**Xenopus tropicalis cast, Calpastatin**

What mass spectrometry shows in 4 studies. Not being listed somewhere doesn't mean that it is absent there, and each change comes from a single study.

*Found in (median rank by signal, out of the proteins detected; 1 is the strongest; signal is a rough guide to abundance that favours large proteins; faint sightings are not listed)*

* stratum corneum | no. 61 of 290 (1 study)
* toe tip | no. 1100 of 2300 (1 study)
* embryo | no. 1000 of 1900 (1 study)
* toe tip with claw | no. 1200 of 2100 (1 study)
* back skin | no. 1200 of 2100 (1 study)

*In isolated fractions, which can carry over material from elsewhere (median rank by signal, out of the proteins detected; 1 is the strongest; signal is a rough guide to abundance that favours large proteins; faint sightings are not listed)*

* skin, stratum corneum | no. 300 of 1200 (1 study)